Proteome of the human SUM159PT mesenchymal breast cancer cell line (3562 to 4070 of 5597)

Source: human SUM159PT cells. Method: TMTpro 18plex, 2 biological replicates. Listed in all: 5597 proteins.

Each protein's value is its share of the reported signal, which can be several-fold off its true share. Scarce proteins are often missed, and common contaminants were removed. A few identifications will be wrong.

Rank,Symbol,Share (ppm)
3562,NPTN,63
3563,DENND4A,63
3564,PLCH1,63
3565,SHC1,63
3566,NDUFB10,63
3567,MRPL50,63
3568,ENAM,63
3569,DAP,63
3570,QSER1,63
3571,SFXN3,63
3572,PTPMT1,63
3573,NSD1,63
3574,NDUFA5,63
3575,MBLAC2,63
3576,TOP3B,63
3577,HAT1,63
3578,ARMC8,63
3579,CHMP4A,63
3580,ENTPD6,63
3581,FMNL1,63
3582,RPA2,63
3583,ADCY3,63
3584,RNASEH2A,63
3585,NME7,63
3586,ERG28,63
3587,NSMAF,63
3588,CERS2,63
3589,LDLR,63
3590,POLR2C,62
3591,CLEC16A,62
3592,TRIP10,62
3593,PAK4,62
3594,CBX8,62
3595,FPGT,62
3596,ATG12,62
3597,SIPA1L1,62
3598,LRRC8A,62
3599,EGLN1,62
3600,NIPSNAP3A,62
3601,MIX23,62
3602,P3H4,62
3603,STXBP2,62
3604,NSMCE3,62
3605,UFM1,62
3606,BLOC1S1,62
3607,MYD88,62
3608,THAP12,62
3609,C1orf122,62
3610,ETFDH,62
3611,PTDSS2,62
3612,ASRGL1,62
3613,SH3BGRL3,62
3614,AAMP,62
3615,SRSF2,62
3616,H3-7,62
3617,CYC1,62
3618,TPM3,62
3619,BOLA2,62
3620,PCF11,61
3621,ECD,61
3622,COG8,61
3623,STXBP5,61
3624,BCAP29,61
3625,FAM120C,61
3626,CLNS1A,61
3627,RHOA,61
3628,MAN2C1,61
3629,MEMO1,61
3630,CDC25C,61
3631,SAP30BP,61
3632,CCDC25,61
3633,CRTC1,61
3634,RNF14,61
3635,BCAR3,61
3636,CEP170B,61
3637,SLC36A1,61
3638,RASAL2,61
3639,SPDL1,61
3640,TRIM65,61
3641,NDUFAF1,61
3642,TBC1D24,61
3643,MKNK1,61
3644,CYBC1,61
3645,AAR2,61
3646,AKT1,61
3647,CHTOP,61
3648,CASP10,61
3649,BAG1,61
3650,HTRA2,61
3651,CEP192,61
3652,GPR89B,61
3653,CDK5RAP1,61
3654,GPT2,61
3655,ARF5,61
3656,UBE2S,61
3657,PAXBP1,61
3658,SLC27A1,61
3659,GSK3A,61
3660,TRADD,61
3661,GRAMD4,61
3662,EIF2AK4,60
3663,TMEM126A,60
3664,TMED4,60
3665,AP1G2,60
3666,ARID2,60
3667,OSGEP,60
3668,PPIG,60
3669,FAR1,60
3670,FAM111A,60
3671,MCAM,60
3672,STARD13,60
3673,ACAD10,60
3674,DIP2C,60
3675,SPRYD4,60
3676,MTIF3,60
3677,LPGAT1,60
3678,AHDC1,60
3679,SDHC,60
3680,DUS2,60
3681,TBP,60
3682,NFS1,60
3683,SNRPC,60
3684,COMMD8,60
3685,BCKDK,60
3686,DOCK10,60
3687,APOBEC3C,60
3688,ELP6,60
3689,AVEN,60
3690,ERI1,60
3691,MIEF1,60
3692,MAP7D3,60
3693,ARHGEF28,60
3694,BAG4,60
3695,IRF2BPL,60
3696,EAF1,60
3697,VPS26B,60
3698,ABL2,60
3699,POP4,60
3700,TAF2,60
3701,TJAP1,60
3702,RBM5,60
3703,ATP6V1B2,60
3704,BCL2L1,59
3705,METAP1,59
3706,MARF1,59
3707,INIP,59
3708,JMY,59
3709,IRS1,59
3710,TERF2,59
3711,SPAST,59
3712,TAP2,59
3713,ELMO2,59
3714,RIOK1,59
3715,ALOX15B,59
3716,CHD7,59
3717,SIN3B,59
3718,LYPLAL1,59
3719,EMC7,59
3720,FARP1,59
3721,ZNF827,59
3722,MTX1,59
3723,TCF20,59
3724,TMEM209,59
3725,ADAM10,59
3726,POFUT2,59
3727,CLPTM1,59
3728,SFXN2,59
3729,PDXP,59
3730,CASP4,59
3731,PAPSS1,59
3732,TRMU,59
3733,ABLIM1,59
3734,HLA-C,59
3735,YBX1,59
3736,NSD3,59
3737,SEC62,59
3738,IRF2BP1,59
3739,RABGAP1L,58
3740,KIF2C,58
3741,DYNLL1,58
3742,CHMP1A,58
3743,RBM23,58
3744,PLEKHA5,58
3745,CD82,58
3746,XPC,58
3747,SMIM12,58
3748,KMT2A,58
3749,GM2A,58
3750,PEX5,58
3751,ABHD11,58
3752,RANBP6,58
3753,MPG,58
3754,FADS1,58
3755,MECP2,58
3756,SNX17,58
3757,ALAS1,58
3758,MAPK13,58
3759,LIMK2,58
3760,NELFA,58
3761,HOMER3,58
3762,DENND4B,58
3763,PPIE,58
3764,MAP3K2,58
3765,NUBP2,58
3766,PRKAB1,58
3767,SQLE,58
3768,TAF5L,58
3769,MET,58
3770,FNBP1,58
3771,SRSF10,58
3772,FBXO38,58
3773,CDH2,58
3774,NAV1,58
3775,SGSM3,57
3776,DMAC2,57
3777,HNRNPH2,57
3778,PCCA,57
3779,LAMTOR2,57
3780,MARK3,57
3781,DTX3L,57
3782,IGSF3,57
3783,PATJ,57
3784,SRSF4,57
3785,TXNDC15,57
3786,POLE,57
3787,COG6,57
3788,WDR62,57
3789,LZTS2,57
3790,ALG5,57
3791,GPX8,57
3792,TIA1,57
3793,ERGIC2,57
3794,CARHSP1,57
3795,RFX1,57
3796,GINS3,57
3797,STXBP4,57
3798,TBCEL,57
3799,WARS2,57
3800,PCIF1,57
3801,PALS2,57
3802,STAP2,57
3803,TP53RK,56
3804,BNIP2,56
3805,HPSE,56
3806,GCA,56
3807,LRSAM1,56
3808,WDR59,56
3809,RAD54B,56
3810,LENG8,56
3811,ENOPH1,56
3812,UTP23,56
3813,CAMSAP3,56
3814,DYRK1A,56
3815,COMMD9,56
3816,MRPS11,56
3817,WIPF2,56
3818,ENPP1,56
3819,NEDD1,56
3820,CEP44,56
3821,MRPS28,56
3822,MED12,56
3823,NDUFA10,56
3824,DYNLL2,56
3825,INTS5,56
3826,MOCOS,56
3827,RMND1,56
3828,ZBTB21,56
3829,TRA2A,56
3830,ATP6V1F,55
3831,TRIM3,55
3832,PRKRA,55
3833,H2BC1,55
3834,KIF21A,55
3835,TTI2,55
3836,TBPL1,55
3837,PPP2R5A,55
3838,PHF10,55
3839,ATP5F1D,55
3840,ATP5IF1,55
3841,RGS3,55
3842,ADD1,55
3843,VPS28,55
3844,AKR7A2,55
3845,SMARCB1,55
3846,NQO2,55
3847,PPP1CC,55
3848,CCDC12,55
3849,LRRFIP2,55
3850,FNDC3A,55
3851,PTMS,55
3852,CZIB,55
3853,POLR2L,55
3854,GMEB1,55
3855,TRAPPC6A,55
3856,SLC2A6,55
3857,SNX19,55
3858,FAM20C,55
3859,ZDHHC13,55
3860,PAIP2,55
3861,AGPAT3,55
3862,EIF4ENIF1,55
3863,EML2,55
3864,COX15,55
3865,SPG11,55
3866,TAF5,55
3867,PPP4R3B,55
3868,DDX19B,55
3869,KIF3B,55
3870,POLR2M,55
3871,APOO,54
3872,URM1,54
3873,POU2F1,54
3874,RABL3,54
3875,ABHD16A,54
3876,RUSF1,54
3877,IWS1,54
3878,NDST1,54
3879,MAPK3,54
3880,KGD4,54
3881,SPOUT1,54
3882,CSNK1E,54
3883,TMEM131,54
3884,HGH1,54
3885,DNAJC17,54
3886,COLEC12,54
3887,NOL3,54
3888,ABAT,54
3889,MAPKAP1,54
3890,TUT4,54
3891,PAN2,54
3892,TRMT13,54
3893,KIAA1143,54
3894,LCMT2,54
3895,LZTFL1,54
3896,DIPK2A,54
3897,RNF31,54
3898,RRP36,54
3899,OSBPL3,54
3900,AKT2,54
3901,DNAJC21,54
3902,CEP97,53
3903,SREK1,53
3904,ISCU,53
3905,ATG4B,53
3906,GTF2B,53
3907,TOMM20,53
3908,MTG2,53
3909,PUS1,53
3910,SYVN1,53
3911,MED21,53
3912,FOXP1,53
3913,ANKZF1,53
3914,ACTR6,53
3915,TECPR2,53
3916,PIKFYVE,53
3917,ABR,53
3918,NAXD,53
3919,MT-ND5,53
3920,FAM136A,53
3921,DIP2A,53
3922,MYO9A,53
3923,RBCK1,53
3924,ZNF830,53
3925,MED8,53
3926,CNNM4,53
3927,EXTL2,53
3928,CBR4,53
3929,ACY1,53
3930,VKORC1L1,53
3931,TARDBP,53
3932,GLIPR1,53
3933,GTPBP2,53
3934,ORC4,53
3935,NT5C,53
3936,MMAA,53
3937,ENSA,53
3938,PNPLA6,53
3939,NBN,53
3940,ALKBH6,53
3941,RABGEF1,53
3942,UTP3,53
3943,PAXX,53
3944,TEX30,53
3945,RALA,52
3946,AP5S1,52
3947,MRPL18,52
3948,HIRA,52
3949,FEZ2,52
3950,SLC49A4,52
3951,RCOR3,52
3952,RDH13,52
3953,MT-ND4,52
3954,H3C15,52
3955,OSBPL1A,52
3956,C2orf49,52
3957,SLC7A5,52
3958,TMEM147,52
3959,C11orf98,52
3960,NME3,52
3961,CDC34,52
3962,TCEAL5,52
3963,TTC19,52
3964,GCFC2,52
3965,WDR48,52
3966,CIRBP,52
3967,DAXX,52
3968,ERCC6L,52
3969,SDCBP,52
3970,PPP2R5C,52
3971,UBE2V2,52
3972,CNOT2,52
3973,FPGS,52
3974,NDUFS5,52
3975,RAB5B,52
3976,C1GALT1,52
3977,BLTP1,52
3978,EXOC6,52
3979,PPP1R3D,52
3980,PHLDA2,52
3981,C5orf24,52
3982,EXOG,52
3983,SEC11C,52
3984,WWP2,52
3985,NDUFB1,52
3986,POLR3B,52
3987,INTS2,51
3988,SPTY2D1,51
3989,FMR1,51
3990,VMA22,51
3991,SCD,51
3992,ABRAXAS2,51
3993,LYRM2,51
3994,SCML2,51
3995,MRPL53,51
3996,MAD1L1,51
3997,PCTP,51
3998,TRMT112,51
3999,LEMD2,51
4000,CWC15,51
4001,TBC1D14,51
4002,RTN4IP1,51
4003,UPF3B,51
4004,CHCHD3,51
4005,ASAP3,51
4006,ARHGAP32,51
4007,NARS2,51
4008,CPPED1,51
4009,ITSN1,51
4010,METTL1,51
4011,RBIS,51
4012,IL1RAP,51
4013,QPRT,51
4014,UBAP2,51
4015,PSMB8,51
4016,ATP11B,51
4017,NOP53,51
4018,USP13,51
4019,TRPC4AP,51
4020,DDAH2,51
4021,VMA21,51
4022,RAB11B,51
4023,FXR2,50
4024,PSPH,50
4025,TTC39A,50
4026,MMS22L,50
4027,DDRGK1,50
4028,GSTM2,50
4029,PRKD2,50
4030,TRMT11,50
4031,GTSE1,50
4032,LYSMD2,50
4033,PHLDB1,50
4034,ZBTB33,50
4035,MEAK7,50
4036,ATG2B,50
4037,NKTR,50
4038,CHEK1,50
4039,TEP1,50
4040,MALT1,50
4041,LSM2,50
4042,STRN3,50
4043,GSTCD,50
4044,DDX59,50
4045,KNOP1,50
4046,GNPAT,50
4047,TOM1,50
4048,RPS27,50
4049,LAMTOR5,50
4050,SBF2,50
4051,ALG3,50
4052,ACADSB,50
4053,FER,50
4054,MYO5A,50
4055,DPF2,50
4056,UBIAD1,50
4057,ATPAF1,50
4058,ATP1B1,50
4059,DENND4C,50
4060,SDC1,50
4061,WWC3,49
4062,PWP1,49
4063,CAMK2G,49
4064,ATP11C,49
4065,SPAG5,49
4066,CHST14,49
4067,ZNF609,49
4068,LRCH1,49
4069,SRPK2,49
4070,OS9,49